## Equus caballus PPP1R14B Protein phosphatase 1 regulatory subunit 14

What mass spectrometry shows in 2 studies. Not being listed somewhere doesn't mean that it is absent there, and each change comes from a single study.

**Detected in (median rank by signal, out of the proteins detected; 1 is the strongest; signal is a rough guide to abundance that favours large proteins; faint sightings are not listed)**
- myofibroblasts | rank 1700 of 3200 (1 study)
- superficial digital flexor tendon | rank 2600 of 4600 (1 study)
- deep digital flexor tendon | rank 2700 of 3900 (1 study)